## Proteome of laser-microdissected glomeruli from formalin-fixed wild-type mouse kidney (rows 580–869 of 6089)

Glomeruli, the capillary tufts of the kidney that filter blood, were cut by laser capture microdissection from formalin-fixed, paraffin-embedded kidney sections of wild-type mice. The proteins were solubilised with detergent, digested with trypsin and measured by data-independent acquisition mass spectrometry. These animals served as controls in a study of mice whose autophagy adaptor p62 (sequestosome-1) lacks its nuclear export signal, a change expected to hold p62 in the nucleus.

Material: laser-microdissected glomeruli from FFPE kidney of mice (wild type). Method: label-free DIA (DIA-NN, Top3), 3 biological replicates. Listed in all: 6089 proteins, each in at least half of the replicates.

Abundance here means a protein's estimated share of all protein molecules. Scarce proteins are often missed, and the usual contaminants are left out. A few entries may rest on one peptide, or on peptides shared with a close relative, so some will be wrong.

• Rps12 – Small ribosomal subunit protein eS12  0.028%
• Srrt – Serrate RNA effector molecule homolog  0.028%
• Lin7c – Protein lin-7 homolog C  0.028%
• Ptk7 – Inactive tyrosine-protein kinase 7  0.028%
• Hyou1 – Hypoxia up-regulated protein 1  0.028%
• Pabpc1 – Polyadenylate-binding protein 1  0.028%
• Aldh4a1 – Delta-1-pyrroline-5-carboxylate dehydrogenase, mitochondrial  0.028%
• Tubb4a – Tubulin beta-4A chain  0.028%
• Bdh2 – Dehydrogenase/reductase SDR family member 6  0.028%
• Nphs1 – Nephrin  0.028%
• Atp6v1e1 – V-type proton ATPase subunit E 1  0.028%
• Rps9 – Small ribosomal subunit protein uS4  0.028%
• Chdh – Choline dehydrogenase, mitochondrial  0.027%
• Eno2 – Gamma-enolase  0.027%
• Ndufa9 – NADH dehydrogenase [ubiquinone] 1 alpha subcomplex subunit 9, mitochondrial  0.027%
• Ube2m – NEDD8-conjugating enzyme Ubc12  0.027%
• Sorbs3 – Vinexin  0.027%
• Pter – N-acetyltaurine hydrolase  0.027%
• Arf4 – ADP-ribosylation factor 4  0.027%
• Jup – Junction plakoglobin  0.027%
• Ddb1 – DNA damage-binding protein 1  0.027%
• Khk – Ketohexokinase  0.027%
• Tubb2a/Tubb2b – Tubulin beta-2A chain  0.027%
• Gulp1 – PTB domain-containing engulfment adapter protein 1  0.027%
• As3mt – Arsenite methyltransferase  0.027%
• Serpinb1a – Leukocyte elastase inhibitor A  0.027%
• Carhsp1 – Calcium-regulated heat stable protein 1  0.027%
• Acsl1 – Long-chain-fatty-acid--CoA ligase 1  0.027%
• Ndufa3 – NADH dehydrogenase [ubiquinone] 1 alpha subcomplex subunit 3  0.027%
• Crebrf – CREB3 regulatory factor  0.027%
• Gipc2 – PDZ domain-containing protein GIPC2  0.027%
• Rps8 – Small ribosomal subunit protein eS8  0.027%
• Nucb1 – Nucleobindin-1  0.027%
• Galm – Galactose mutarotase  0.027%
• Anxa11 – Annexin A11  0.027%
• Rps4x – Small ribosomal subunit protein eS4  0.026%
• Acadvl – Very long-chain specific acyl-CoA dehydrogenase, mitochondrial  0.026%
• Cand1 – Cullin-associated NEDD8-dissociated protein 1  0.026%
• Uap1l1 – UDP-N-acetylhexosamine pyrophosphorylase-like protein 1  0.026%
• Galk1 – Galactokinase  0.026%
• Loxhd1 – Lipoxygenase homology domain-containing protein 1  0.026%
• Pcyt1a – Choline-phosphate cytidylyltransferase A  0.026%
• Mtap – S-methyl-5'-thioadenosine phosphorylase  0.026%
• Dbnl – Drebrin-like protein  0.026%
• Cyfip1 – Cytoplasmic FMR1-interacting protein 1  0.026%
• Stip1 – Stress-induced-phosphoprotein 1  0.026%
• Phgdh – D-3-phosphoglycerate dehydrogenase  0.026%
• Asb6 – Ankyrin repeat and SOCS box protein 6  0.026%
• Phb2 – Prohibitin-2  0.026%
• Wasf2 – Actin-binding protein WASF2  0.026%
• Eif2s1 – Eukaryotic translation initiation factor 2 subunit 1  0.026%
• Ralgapa1 – Ral GTPase-activating protein subunit alpha-1  0.026%
• Cbx4 – E3 SUMO-protein ligase CBX4  0.026%
• Txn – Thioredoxin  0.026%
• Psma6 – Proteasome subunit alpha type-6  0.026%
• Rpl8 – Large ribosomal subunit protein uL2  0.026%
• Fkbp2 – Peptidyl-prolyl cis-trans isomerase FKBP2  0.026%
• Cavin2 – Caveolae-associated protein 2  0.026%
• Eif4a3 – Eukaryotic initiation factor 4A-III  0.026%
• Lman2 – Vesicular integral-membrane protein VIP36  0.026%
• Uba1 – Ubiquitin-like modifier-activating enzyme 1  0.026%
• Snx1/Snx2 – Sorting nexin-1  0.026%
• Tspan9 – Tetraspanin-9  0.026%
• Picalm – Phosphatidylinositol-binding clathrin assembly protein  0.025%
• Abhd14b – Putative protein-lysine deacylase ABHD14B  0.025%
• Myo6 – Unconventional myosin-VI  0.025%
• Adrm1 – Proteasomal ubiquitin receptor ADRM1  0.025%
• Ruvbl2 – RuvB-like 2  0.025%
• Samm50 – Sorting and assembly machinery component 50 homolog  0.025%
• Pcbd1 – Pterin-4-alpha-carbinolamine dehydratase  0.025%
• Ugt3a2/Ugt3a1 – UDP-glucuronosyltransferase 3A2  0.025%
• Septin4 – Septin-4  0.025%
• Vps18 – Vacuolar protein sorting-associated protein 18 homolog  0.025%
• Ngp – Neutrophilic granule protein  0.025%
• Rps24 – Small ribosomal subunit protein eS24  0.025%
• Pdlim5 – PDZ and LIM domain protein 5  0.025%
• Dars1 – Aspartate--tRNA ligase, cytoplasmic  0.025%
• Ppib – Peptidyl-prolyl cis-trans isomerase B  0.025%
• Cbx1 – Chromobox protein homolog 1  0.025%
• Tnks1bp1 – 182 kDa tankyrase-1-binding protein  0.025%
• Akap12 – A-kinase anchor protein 12  0.025%
• Pvalb – Parvalbumin alpha  0.025%
• Snrpa – U1 small nuclear ribonucleoprotein A  0.025%
• Thnsl2 – Threonine synthase-like 2  0.024%
• Nipsnap1 – Protein NipSnap homolog 1  0.024%
• Scrn2 – Secernin-2  0.024%
• Psma1 – Proteasome subunit alpha type-1  0.024%
• Txnrd1 – Thioredoxin reductase 1, cytoplasmic  0.024%
• Vdac3 – Non-selective voltage-gated ion channel VDAC3  0.024%
• Cycs – Cytochrome c, somatic  0.024%
• Lmcd1 – LIM and cysteine-rich domains protein 1  0.024%
• Slc22a1 – Solute carrier family 22 member 1  0.024%
• Col6a2 – Collagen alpha-2(VI) chain  0.024%
• Lsm8 – U6 snRNA-associated Sm-like protein LSm8  0.024%
• Hmgb2 – High mobility group protein B2  0.024%
• Vapb – Vesicle-associated membrane protein-associated protein B  0.024%
• Add1 – Alpha-adducin  0.024%
• Prdx6 – Peroxiredoxin-6  0.024%
• Ndufc2 – NADH dehydrogenase [ubiquinone] 1 subunit C2  0.024%
• Cct2 – T-complex protein 1 subunit beta  0.023%
• Lta4h – Leukotriene A-4 hydrolase  0.023%
• Dhfr – Dihydrofolate reductase  0.023%
• Itga8 – Integrin alpha-8  0.023%
• Col14a1 – Collagen alpha-1(XIV) chain  0.023%
• Dab2 – Disabled homolog 2  0.023%
• Slc12a1 – Solute carrier family 12 member 1  0.023%
• Wipf3 – WAS/WASL-interacting protein family member 3  0.023%
• Hmga1 – High mobility group protein HMG-I/HMG-Y  0.023%
• Nono – Non-POU domain-containing octamer-binding protein  0.023%
• Atp6v0d1 – V-type proton ATPase subunit d 1  0.023%
• Samhd1 – Deoxynucleoside triphosphate triphosphohydrolase SAMHD1  0.023%
• Spr – Sepiapterin reductase  0.023%
• Slc3a2 – Amino acid transporter heavy chain SLC3A2  0.023%
• Bicd2 – Protein bicaudal D homolog 2  0.023%
• Gdi2 – Rab GDP dissociation inhibitor beta  0.023%
• Emilin1 – EMILIN-1  0.023%
• Glod4 – Glyoxalase domain-containing protein 4  0.023%
• Psmb7 – Proteasome subunit beta type-7  0.023%
• Marcks – Myristoylated alanine-rich C-kinase substrate  0.023%
• Tst – Thiosulfate sulfurtransferase  0.023%
• Prkcsh – Glucosidase 2 subunit beta  0.023%
• Slc6a19 – Sodium-dependent neutral amino acid transporter B(0)AT1  0.023%
• Actl6a – Actin-like protein 6A  0.023%
• S100a9 – Protein S100-A9  0.023%
• Hsd17b8 – (3R)-3-hydroxyacyl-CoA dehydrogenase  0.023%
• Dnpep – Aspartyl aminopeptidase  0.023%
• Dnah5 – Dynein axonemal heavy chain 5  0.023%
• Cpsf6 – Cleavage and polyadenylation specificity factor subunit 6  0.022%
• Fyn/Src/Yes1 – Tyrosine-protein kinase Fyn  0.022%
• Taf6 – Transcription initiation factor TFIID subunit 6  0.022%
• Rpl26 – Large ribosomal subunit protein uL24  0.022%
• Mdp1 – Magnesium-dependent phosphatase 1  0.022%
• Psmc5 – 26S proteasome regulatory subunit 8  0.022%
• Sult1d1 – Sulfotransferase 1 family member D1  0.022%
• Slco2a1 – Solute carrier organic anion transporter family member 2A1  0.022%
• Tom1l2 – TOM1-like protein 2  0.022%
• Ddx5 – Probable ATP-dependent RNA helicase DDX5  0.022%
• Myo18a – Unconventional myosin-XVIIIa  0.022%
• Anp32b – Acidic leucine-rich nuclear phosphoprotein 32 family member B  0.022%
• Hcfc1 – Host cell factor 1  0.022%
• Arl8a/Arl8b – ADP-ribosylation factor-like protein 8A  0.022%
• St13 – Hsc70-interacting protein  0.022%
• Nckap1 – Nck-associated protein 1  0.022%
• Lamp1 – Lysosome-associated membrane glycoprotein 1  0.022%
• Edf1 – Endothelial differentiation-related factor 1  0.022%
• C3 – Complement C3  0.022%
• Eif3i – Eukaryotic translation initiation factor 3 subunit I  0.022%
• Fgb – Fibrinogen beta chain  0.022%
• Afg2a – ATPase family gene 2 protein homolog A  0.022%
• Limch1 – LIM and calponin homology domains-containing protein 1  0.022%
• Arhgef12 – Rho guanine nucleotide exchange factor 12  0.022%
• Sdc4 – Syndecan-4  0.022%
• Kif5a/Kif5c/Kif5b – Kinesin heavy chain isoform 5A  0.022%
• Tnpo1 – Transportin-1  0.022%
• Ak4 – Adenylate kinase 4, mitochondrial  0.022%
• Plpp3 – Phospholipid phosphatase 3  0.021%
• Rab43 – Ras-related protein Rab-43  0.021%, seen in 2 of 3
• Pdhx – Pyruvate dehydrogenase protein X component, mitochondrial  0.021%
• Sh3bgrl – Adapter Sh3bgrl  0.021%
• Arpc1b – Actin-related protein 2/3 complex subunit 1B  0.021%
• Nit2 – Omega-amidase NIT2  0.021%
• Bpnt1 – 3'(2'),5'-bisphosphate nucleotidase 1  0.021%
• Rpl11 – Large ribosomal subunit protein uL5  0.021%
• Smurf1 – E3 ubiquitin-protein ligase SMURF1  0.021%
• Hsdl2 – Hydroxysteroid dehydrogenase-like protein 2  0.021%
• Lactb2 – Endoribonuclease LACTB2  0.021%
• Hnrnpd – Heterogeneous nuclear ribonucleoprotein D0  0.021%
• Psmc1 – 26S proteasome regulatory subunit 4  0.021%
• Arrb1 – Beta-arrestin-1  0.021%
• Ftl1 – Ferritin light chain 1  0.021%
• Tpp1 – Tripeptidyl-peptidase 1  0.021%
• Gstm2 – Glutathione S-transferase Mu 2  0.021%
• Vps35 – Vacuolar protein sorting-associated protein 35  0.021%
• Dbi – Acyl-CoA-binding protein  0.021%
• Tpt1 – Translationally-controlled tumor protein  0.021%
• Emd – Emerin  0.021%
• Dnajb11 – DnaJ homolog subfamily B member 11  0.021%
• Gfus – GDP-L-fucose synthase  0.021%
• Csrp2 – Cysteine and glycine-rich protein 2  0.021%
• Camk2d – Calcium/calmodulin-dependent protein kinase type II subunit delta  0.021%
• Fxr2 – RNA-binding protein FXR2  0.021%
• Dpm1 – Dolichol-phosphate mannosyltransferase subunit 1  0.021%
• Sec23a – Protein transport protein Sec23A  0.021%
• Flnc – Filamin-C  0.021%
• Gprin3 – G protein-regulated inducer of neurite outgrowth 3  0.021%
• Szt2 – KICSTOR complex protein SZT2  0.021%
• Capns1 – Calpain small subunit 1  0.021%
• Fermt3 – Fermitin family homolog 3  0.021%
• Ap1g1 – AP-1 complex subunit gamma-1  0.021%
• Apoa1 – Apolipoprotein A-I  0.02%
• Eef1g – Elongation factor 1-gamma  0.02%
• Cpq – Carboxypeptidase Q  0.02%
• Ddx1 – ATP-dependent RNA helicase DDX1  0.02%
• Pecr – Peroxisomal trans-2-enoyl-CoA reductase  0.02%
• Gps1 – COP9 signalosome complex subunit 1  0.02%
• Gpd1l – Glycerol-3-phosphate dehydrogenase 1-like protein  0.02%
• Acad8 – Isobutyryl-CoA dehydrogenase, mitochondrial  0.02%
• Dpysl3 – Dihydropyrimidinase-related protein 3  0.02%
• Cpt1a – Carnitine O-palmitoyltransferase 1, liver isoform  0.02%
• Luc7l/Luc7l2 – Putative RNA-binding protein Luc7-like 1  0.02%
• Fau – Ubiquitin-like FUBI-ribosomal protein eS30 fusion protein  0.02%
• Srrm2 – Serine/arginine repetitive matrix protein 2  0.02%
• Capg – Macrophage-capping protein  0.02%
• Eml2 – Echinoderm microtubule-associated protein-like 2  0.02%
• Epb41l3 – Band 4.1-like protein 3  0.02%
• Rps11 – Small ribosomal subunit protein uS17  0.02%
• Hck – Tyrosine-protein kinase HCK  0.02%
• Psmd14 – 26S proteasome non-ATPase regulatory subunit 14  0.02%
• Inmt – Indolethylamine N-methyltransferase  0.02%
• Fkbp3 – Peptidyl-prolyl cis-trans isomerase FKBP3  0.02%
• Dnm3/Dnm2 – Dynamin-3  0.02%
• Ndufs4 – NADH dehydrogenase [ubiquinone] iron-sulfur protein 4, mitochondrial  0.02%
• Fscn1 – Fascin  0.02%
• Ddx6 – Probable ATP-dependent RNA helicase DDX6  0.02%
• Rab1a – Ras-related protein Rab-1A  0.02%
• Hgs – Hepatocyte growth factor-regulated tyrosine kinase substrate  0.02%
• Keg1 – Glycine N-acyltransferase-like protein Keg1  0.02%
• Hspa12b – Heat shock 70 kDa protein 12B  0.02%
• Sf3b3 – Splicing factor 3B subunit 3  0.02%
• Mtdh – Protein LYRIC  0.02%
• Rps21 – Small ribosomal subunit protein eS21  0.02%
• Atp6v1h – V-type proton ATPase subunit H  0.02%
• Slc29a1 – Equilibrative nucleoside transporter 1  0.02%
• Tubb6/Tubb3 – Tubulin beta-6 chain  0.02%
• Xirp2 – Xin actin-binding repeat-containing protein 2  0.02%
• Hagh – Hydroxyacylglutathione hydrolase, mitochondrial  0.02%
• Cxadr – Coxsackievirus and adenovirus receptor homolog  0.02%
• Alad – Delta-aminolevulinic acid dehydratase  0.02%
• Cnn3 – Calponin-3  0.019%
• Farp1 – FERM, ARHGEF and pleckstrin domain-containing protein 1  0.019%
• Tango2 – Transport and Golgi organization 2 homolog  0.019%, seen in 2 of 3
• Slain2 – SLAIN motif-containing protein 2  0.019%
• Pgp – Glycerol-3-phosphate phosphatase  0.019%
• Ak3 – GTP:AMP phosphotransferase AK3, mitochondrial  0.019%
• Paics – Bifunctional phosphoribosylaminoimidazole carboxylase/phosphoribosylaminoimidazole succinocarboxamide synthetase  0.019%
• Dock1 – Dedicator of cytokinesis protein 1  0.019%
• Map1s – Microtubule-associated protein 1S  0.019%
• Myof – Myoferlin  0.019%
• Tmed9 – Transmembrane emp24 domain-containing protein 9  0.019%
• Arcn1 – Coatomer subunit delta  0.019%
• Cp – Ceruloplasmin  0.019%
• Snx9 – Sorting nexin-9  0.019%
• Mccc2 – Methylcrotonoyl-CoA carboxylase beta chain, mitochondrial  0.019%
• Gars1 – Glycine--tRNA ligase  0.019%
• Lims1 – LIM and senescent cell antigen-like-containing domain protein 1  0.019%
• Aldh7a1 – Alpha-aminoadipic semialdehyde dehydrogenase  0.019%
• Wdr48 – WD repeat-containing protein 48  0.019%
• Erh – Enhancer of rudimentary homolog  0.019%
• Copa – Coatomer subunit alpha  0.019%
• Ndufa10 – NADH dehydrogenase [ubiquinone] 1 alpha subcomplex subunit 10, mitochondrial  0.019%
• Ndufb4 – NADH dehydrogenase [ubiquinone] 1 beta subcomplex subunit 4  0.019%
• Ptms – Parathymosin  0.019%
• Rad23b – UV excision repair protein RAD23 homolog B  0.019%
• Dek – Protein DEK  0.019%
• Vasp – Vasodilator-stimulated phosphoprotein  0.019%
• Psmb5 – Proteasome subunit beta type-5  0.019%
• Cbx3 – Chromobox protein homolog 3  0.019%
• Glrx3 – Glutaredoxin-3  0.019%
• Ephx1 – Epoxide hydrolase 1  0.019%
• Kctd12 – BTB/POZ domain-containing protein KCTD12  0.019%
• Acadsb – Short/branched chain specific acyl-CoA dehydrogenase, mitochondrial  0.019%
• Nck2 – Cytoplasmic protein NCK2  0.019%
• Aars1 – Alanine--tRNA ligase, cytoplasmic  0.019%
• Slx9 – Ribosome biogenesis protein SLX9 homolog  0.019%
• Dhx9 – ATP-dependent RNA helicase A  0.019%
• Pdlim7 – PDZ and LIM domain protein 7  0.019%
• Dazap1 – DAZ-associated protein 1  0.019%
• Snx27 – Sorting nexin-27  0.019%
• Naga – Alpha-N-acetylgalactosaminidase  0.019%
• Fis1 – Mitochondrial fission 1 protein  0.019%
• Myh11 – Myosin-11  0.019%
• Nedd4 – E3 ubiquitin-protein ligase NEDD4  0.019%
• Cep170 – Centrosomal protein of 170 kDa  0.019%
• Impa1 – Inositol monophosphatase 1  0.019%
• Fhl3 – Four and a half LIM domains protein 3  0.019%
• Ilf2 – Interleukin enhancer-binding factor 2  0.018%
• Ube2l3 – Ubiquitin-conjugating enzyme E2 L3  0.018%
• Tagln – Transgelin  0.018%
• Lima1 – LIM domain and actin-binding protein 1  0.018%
• Cpt2 – Carnitine O-palmitoyltransferase 2, mitochondrial  0.018%
• Sh3gl1/Sh3gl2 – Endophilin-A2  0.018%
• Appl1 – DCC-interacting protein 13-alpha  0.018%
• Iah1 – Isoamyl acetate-hydrolyzing esterase 1 homolog  0.018%
• Znf207 – BUB3-interacting and GLEBS motif-containing protein ZNF207  0.018%
• Bub3 – Mitotic checkpoint protein BUB3  0.018%
• Vars1 – Valine--tRNA ligase  0.018%
• Ddn – Dendrin  0.018%
• Tardbp – TAR DNA-binding protein 43  0.018%
• Eci1 – Enoyl-CoA delta isomerase 1, mitochondrial  0.018%
• Pdzk1ip1 – PDZK1-interacting protein 1  0.018%